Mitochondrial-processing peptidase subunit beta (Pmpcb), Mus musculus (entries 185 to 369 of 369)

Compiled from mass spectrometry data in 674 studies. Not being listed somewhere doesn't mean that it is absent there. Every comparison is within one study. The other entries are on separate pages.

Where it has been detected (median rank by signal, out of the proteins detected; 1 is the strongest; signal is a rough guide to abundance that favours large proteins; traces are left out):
  embryo  #2000 of 5400 (2 studies, 1700 to 2200)
  distal colon  #2100 of 6000 (1 study)
  muscle-tendon junction  #1600 of 3400 (1 study)
  bone marrow pro/pre-B cells  #1700 of 4200 (1 study)
  primary neurons  #2600 of 9200 (1 study)
  bone marrow-derived dendritic cells  #1500 of 2900 (2 studies, 1200 to 1700)
  liver sinusoidal endothelial cells  #2200 of 6500 (1 study)
  neocortex  #2000 of 5100 (1 study)
  colon  #1700 of 3900 (9 studies, middle half 1700 to 2000)
  Paneth cells  #1800 of 4600 (1 study)
  bone marrow inflammatory monocytes  #2200 of 6700 (1 study)
  lung tumor  #2000 of 5000 (2 studies, 1800 to 2200)
  activated T cells  #1300 of 2300 (1 study)
  peritoneal exudate cells  #1900 of 4700 (1 study)
  Paneth cells (Mus musculus with Salmonella enterica)  #1900 of 4600 (1 study)
  pericytes  #2000 of 5000 (1 study)
  kidney cortex  #1200 of 1700 (1 study)
  prefrontal cortex  #2100 of 5600 (4 studies, 1500 to 2500)
  thalamus  #2700 of 8800 (1 study)
  brainstem  #2000 of 5000 (2 studies, 1900 to 2100)
  paw skin  #2400 of 6900 (2 studies, 2200 to 2600)
  reticulocytes  #1500 of 2700 (1 study)
  nucleus accumbens  #2100 of 5400 (1 study)
  granulosa cells  #1700 of 3200 (1 study)
  peritoneal mast cells  #2000 of 4700 (1 study)
  AML12 cells  #1800 of 3900 (2 studies)
  embryonic cerebral cortex  #2300 of 6200 (2 studies, 2200 to 2500)
  cancer-associated fibroblasts  #2200 of 5500 (1 study)
  mixed forebrain culture  #1700 of 3300 (1 study)
  AML cells  #2200 of 5600 (1 study)
  lung  #2400 of 6300 (14 studies, middle half 2100 to 2700)
  dorsal root ganglion  #2700 of 7900 (3 studies, 1300 to 2900)
  brain  #2200 of 5600 (36 studies, middle half 2000 to 2600)
  cerebral cortex  #2300 of 5600 (12 studies, middle half 1600 to 2700)
  olfactory bulb  #1800 of 3600 (3 studies, 1100 to 2600)
  Ba/F3 cells  #2100 of 4900 (3 studies, 1600 to 2200)
  aorta  #2000 of 4400 (3 studies, 2000 to 2900)
  Th17 cells  #2100 of 4600 (2 studies, 1600 to 2500)
  mesangial cells  #1800 of 3500 (1 study)
  intestine  #2700 of 7600 (3 studies, 1600 to 2800)
  neural retina  #2400 of 6200 (2 studies, 2100 to 2700)
  hippocampus  #2200 of 4900 (30 studies, middle half 1800 to 2400)
  B cells  #2400 of 6000 (3 studies, 550 to 2500)
  late 1-cell embryo  #2200 of 5200 (2 studies, 2000 to 2500)
  glomerulus  #2200 of 5100 (4 studies, 1500 to 4000)
  lung tumor-derived cells  #1400 of 2000 (1 study)
  cecum  #2000 of 4200 (1 study)
  alveolar macrophages  #2000 of 4000 (1 study)
  late 2-cell embryo  #2300 of 5200 (2 studies, 2100 to 2500)
  embryo head  #2700 of 7400 (1 study)
  MII oocytes  #2300 of 5200 (2 studies, 2100 to 2500)
  preCFU-E bone marrow progenitors  #2100 of 4400 (1 study)
  pulmonary artery smooth muscle cells  #1500 of 2200 (1 study)
  glomerular endothelial cells  #2100 of 4000 (1 study)
  bone marrow monocytes  #2100 of 4100 (1 study)
  calvarial osteoblasts  #2300 of 4800 (1 study)
  Hoxb8-derived neutrophils  #2100 of 3900 (1 study)
  cortical cultures (Mus musculus with Human alphaherpesvirus 1)  #2100 of 4100 (1 study)
  calvaria  #2200 of 4600 (1 study)
  3T3-L1 adipocytes  #1800 of 3000 (1 study)
  bone marrow neutrophils  #2100 of 3800 (2 studies, 2000 to 2200)
  thoracic aorta  #3000 of 7900 (1 study)
  spinal cord  #2500 of 5300 (2 studies, 2200 to 2800)
  RAW264.7 cells (Mus musculus with Streptococcus suis)  #1800 of 2800 (1 study)
  cortico-hippocampal neurons  #2100 of 3800 (1 study)
  femur  #2700 of 6200 (1 study)
  mast cells  #2800 of 6600 (1 study)
  forebrain  #3000 of 7600 (1 study)
  circle of Willis  #2200 of 4000 (1 study)
  natural killer cells  #2400 of 4600 (2 studies, 2100 to 2600)
  full-grown oocytes  #2200 of 3800 (2 studies, 1700 to 2700)
  prostate  #2000 of 3100 (2 studies, 1900 to 2000)
  oocytes and preimplantation embryos  #1800 of 2600 (1 study)
  Hoxb8-FL cells  #1800 of 2600 (1 study)
  Th2 cells  #3000 of 7200 (2 studies, 2900 to 3100)
  forearm bone  #2900 of 6400 (1 study)
  lung neutrophils  #2300 of 3800 (1 study)
  skin fibroblasts  #2700 of 5400 (1 study)
  retina  #2900 of 6100 (5 studies, 2000 to 4000)
  corpus callosum  #2700 of 5100 (2 studies, 2400 to 3000)
  pelvis  #2900 of 6100 (1 study)
  mini-oocytes  #3000 of 6000 (1 study)
  preMegE bone marrow progenitors  #2500 of 4200 (1 study)
  cortical GFP-negative cells  #2700 of 4700 (1 study)
  sciatic nerve  #3300 of 6700 (4 studies, 2200 to 3700)
  submandibular gland  #2500 of 3600 (1 study)
  hypothalamus  #3300 of 6300 (3 studies, 2000 to 4200)
  mammary xenograft tumor (Homo sapiens with Mus musculus)  #5100 of 8100 (1 study)

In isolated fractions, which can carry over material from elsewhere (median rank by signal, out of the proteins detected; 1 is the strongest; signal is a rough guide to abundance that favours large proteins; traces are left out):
  mesothelial cells, membranes  #330 of 6000 (1 study)
  small intestinal epithelial cells, membranes  #400 of 6400 (1 study)
  brown adipocytes, mitochondria  #330 of 3200 (1 study)
  heart, mitochondria  #280 of 1300 (6 studies, 190 to 720)
  brown adipose tissue, mitochondria  #270 of 1200 (4 studies, 180 to 400)
  skeletal muscle, mitochondria  #260 of 1000 (1 study)
  kidney, mitochondria  #350 of 1600 (1 study)
  hepatic stellate cells, membranes  #570 of 3900 (1 study)
  heart, decellularized extracellular matrix  #480 of 2600 (1 study)
  bone marrow, membranes  #880 of 8500 (1 study)
  heart, membranes  #710 of 4900 (1 study)
  liver, mitochondria  #510 of 2300 (4 studies, 430 to 610)
  kidney tubular epithelial cells, mitochondria  #410 of 1400 (1 study)
  striatum, synaptosomes  #1000 of 7800 (1 study)
  heart left ventricle, soluble fraction  #790 of 3800 (1 study)
  liver, cytoplasm  #1100 of 6600 (1 study)
  brain, mitochondria  #760 of 3100 (1 study)
  brain microvessels, microvascular fragments  #1400 of 9100 (1 study)
  primary myoblasts, cytoplasm  #930 of 3800 (1 study)
  embryonic fibroblasts, membranes  #940 of 3700 (1 study)
  liver, nuclear extract  #1300 of 6500 (1 study)
  cerebral cortex, synaptoneurosomes  #1500 of 8600 (1 study)
  C2C12 cells, cytoplasm  #1500 of 6900 (1 study)
  gastrocnemius muscle, soluble fraction  #1200 of 4300 (1 study)
  kidney, nuclear extract  #1600 of 7200 (1 study)
  cortical neuron soma, soma  #1500 of 5800 (1 study)
  hippocampus, synaptosomes  #2000 of 6600 (2 studies, 1500 to 2400)
  gonadal white adipocytes, culture medium  #2000 of 6900 (1 study)

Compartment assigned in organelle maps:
  mitochondrion  cortical neurons, primary neurons, kidney, liver, tibialis anterior muscle, E14TG2a cells, RAW264.7 cells

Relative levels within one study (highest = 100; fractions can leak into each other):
  kidney 100, lung 72, thymus 28, spleen 25
  blastocyst 100, morula 55, 8-cell embryo 52, late 1-cell embryo 43, down to late 2-cell embryo 37
  tendon 100, skeletal muscle 41, muscle-tendon junction 37
  BV-2 cells 100, microglia 37, cultured microglia 33
  kidney 100, liver 82, brain 57
  heart 100, kidney 39, gonadal adipose tissue 39, skeletal muscle 38, down to lung 7
  fractions of 4T1 cells: motile vesicles 100, blebbisomes 98, 2800 g pellet 36, large extracellular vesicles 11, down to small extracellular vesicles 1

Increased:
  LPS + IL-4 stimulation vs naive [primary B cells from mouse lymph nodes, activated in culture]: 1.8x (n=3)
  blastocyst vs full-grown oocyte [blastocysts from C57BL/6J female x PWK/PhJ male mice, cultured in vitro from 8-cell embryos vs full-grown oocytes of C57BL/6J female mice]: 4.5x (n=2)
  CYLD-deficient vs wild-type, day 3 of reprogramming [mouse embryonic fibroblasts and early iPSC colonies during reprogramming with Yamanaka factors]: 1.7x (n=3)
  CYLD-deficient vs wild-type, day 4 of reprogramming [mouse embryonic fibroblasts and early iPSC colonies during reprogramming with Yamanaka factors]: 1.6x (n=3)
  Clpp knockout vs control, both with non-targeting siRNA [immortalized mouse embryonic fibroblasts]: 1.6x (n=3)
  Lonp1 siRNA knockdown (48 h) vs non-targeting siRNA [immortalized mouse embryonic fibroblasts]: 2.4x (n=3)
  Clpp knockout plus Lonp1 knockdown vs control [immortalized mouse embryonic fibroblasts]: 2.8x (n=3)
  Lonp1 siRNA knockdown vs non-targeting siRNA, both in Clpp knockout cells [immortalized mouse embryonic fibroblasts]: 1.8x (n=3)
  COX10 knockout vs wild type [gastrocnemius muscle of adult male mice]: 2x (n=3)
  Ssbp1 knockout vs control [ultrapure mitochondria isolated from hearts of 17-week-old mice]: 1.8x (n=5)
  heterozygous Chchd10 mutant knock-in vs wild type [heart tissue of mice]: 1.5x (n=4)
  cardiac-specific Cox10 knockout vs wild type [heart of young mice]: 1.3x (n=5)
  Tfam knockout vs control [Percoll-purified mitochondria from hearts of mice]: 1.5x (n=2)
  high-fat diet-induced obesity vs chow-fed control [inguinal white adipose tissue of adult male C57BL/6J mice]: 1.6x (n=5)
  AML1-ETO-driven vs MLL-AF9-driven leukemia [leukemia stem cell-enriched GFP+Kit+ bone marrow cells from mice transplanted with LSK cells transduced with an oncogene]: 2x (n=4)
  IMT vs vehicle, both on a chow diet [liver tissue of adult male C57BL/6N mice on a chow diet]: 1.6x (n=3)
  IMT vs vehicle, both on a high-fat diet [liver tissue of adult male C57BL/6N mice on a high-fat diet]: 1.6x (n=3)
  liver-specific Lonp1 knockout vs wild type [liver of mice]: 3.6x (n=3)
  long-acting glucagon analogue vs vehicle, chow diet [liver of mice]: 1.8x (n=4)
  bleomycin vs saline, in Vcan heterozygous mice [lung tissue of mice]: 1.7x (n=3)
  24 h 2D culture of primary hepatocytes vs whole liver [primary hepatocytes isolated from liver of adult male C57BL/6NTac mice and 2D-cultured vs liver of adult male C57BL/6NTac mice]: 2.6x (n=8)
  Mfn2 knockout vs control, at 8 weeks [YFP-high sorted Purkinje neurons of mice]: 1.9x (n=3)
  IFN-γ activation vs resting [phagosomes isolated from RAW264.7 mouse macrophages]: quantified only in IFN-γ (n=3)
  early pachytene vs zygotene spermatocytes [sorted male germ cells from mouse testis]: 1.5x (n=3)
  5% protein vs 20% protein diet, both high-carbohydrate, wild type [white adipose tissue of mice]: 1.9x (n=4)

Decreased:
  Lactobacillus reuteri lysate vs untreated, day 8 of differentiation [3T3-L1 adipocytes differentiated in culture]: 1.7x (n=4)
  anti-CD40 (40 h) vs naive [B cells purified from lymph nodes of adult C57BL/6 mice]: 1.6x (n=3)
  mTOR inhibitor (5 days) vs normal E4.5 [single pre-implantation mouse embryos]: 1.5x (n=4)
  Usp30 knockout vs wild type, IL-2 maintained [in vitro activated cytotoxic T lymphocytes from mouse, maintained in IL-2]: 3.6x (n=4)
  Usp30 knockout vs wild type, both restimulated with anti-CD3 for 4.5 h [in vitro activated cytotoxic T lymphocytes from mouse, maintained in IL-2]: 3x (n=4)
  Usp30 knockout vs wild type, both restimulated with anti-CD3 for 4.5 h plus cycloheximide [in vitro activated cytotoxic T lymphocytes from mouse, maintained in IL-2]: 3.6x (n=4)
  4 weeks high-fat diet then 4 weeks chow vs 8 weeks regular chow [epididymal visceral white adipose tissue of mice]: 1.5x (n=5)
  extracellular Kdo2-lipid A (1 ng/mL, 24 h) vs untreated [immortalized bone-marrow-derived macrophages from mice]: 1.5x (n=3)
  Pam3CSK4 priming then transfected Kdo2-lipid A vs untreated [immortalized bone-marrow-derived macrophages from mice]: 1.5x (n=3)
  Pam3CSK4 priming then transfected lipid IVa vs untreated [immortalized bone-marrow-derived macrophages from mice]: 3.4x (n=3)
  unilateral ureteral obstruction vs sham operation [kidney of adult mice]: 9.8x (n=5)
  hepatocyte Tsc1 knockout with RagA GTP vs wild type [livers of adult female mice after 24 h fasting]: 1.4x (n=4)
  IgE and IL-4 vs untreated [cultured primary mouse mast cells]: 1.5x (n=4)
  valinomycin vs vehicle [mouse NIH-3T3 fibroblasts]: quantified only in DMSO control (n=3)
  postnatal day 5 vs day 2 [oocytes isolated from mouse ovaries]: 1.8x (n=6)
  postnatal day 15 vs day 10 [oocytes isolated from mouse ovaries]: 1.5x (n=6)
  Pkp2 conditional knockout vs control [right ventricle of mice]: 1.4x (n=5)

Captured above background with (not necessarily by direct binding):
  Twinkle-APEX2 vs empty vector [APEX2 proximity-labelling streptavidin pull-downs from mouse C2C12 myoblasts]: quantified only in Twinkle-APEX2 (n=3)
  Twinkle-K320E-APEX2 vs empty vector [APEX2 proximity-labelling streptavidin pull-downs from mouse C2C12 myoblasts]: quantified only in K320E-APEX2 (n=3)
  BIN1 isoform 1-TurboID vs cytosolic TurboID proximity labeling [streptavidin pull-downs of TurboID-biotinylated proteins from mouse N2a neuroblastoma cells stably expressing TurboID, labelled with 50 µM biotin for 30 min]: 2.1x (n=3)
  SSBP1 antibody vs PABPC1 antibody [antibody-guided proximity-labeling pull-downs from mouse RAW264.7 macrophage cells]: 3.7x (n=3)

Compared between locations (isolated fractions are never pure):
  MoVes vs small EVs [extracellular vesicles from mouse 4T1 breast cancer cells]: 120x higher (n=3)
  MoVes vs large EVs [extracellular vesicles from mouse 4T1 breast cancer cells]: 8x higher (n=3)
  heart vs skeletal muscle mitochondria, fed [Mus musculus mitochondria]: 1.6x lower (n=5)
  kidney vs brain [Mus musculus]: 1.7x higher (n=2)
  left atrium vs left ventricle [heart tissue of mice]: 1.5x lower (n=3)
  liver vs brain [Mus musculus]: 1.6x higher (n=2)
  liver vs brain [Mus musculus]: 1.4x higher (n=2)
  lung vs kidney [Mus musculus]: 1.6x lower (n=3)
  lung vs liver, ZT7 [Mus musculus nuclear extract]: 2.2x lower (n=3)
  lung vs liver, ZT10 [Mus musculus nuclear extract]: 5.8x lower (n=3)
  right atrium vs right ventricle [heart tissue of mice]: 1.9x lower (n=3)
  TIS vs parental cell lysate [Mus musculus T-cell blasts]: 4.2x lower (n=3)
  TIS vs parental cell lysate [Mus musculus T-cell blasts]: 13x lower (n=3)
  tendon vs central muscle [soleus muscle of mice, dissected into parts]: 2.3x higher (n=4)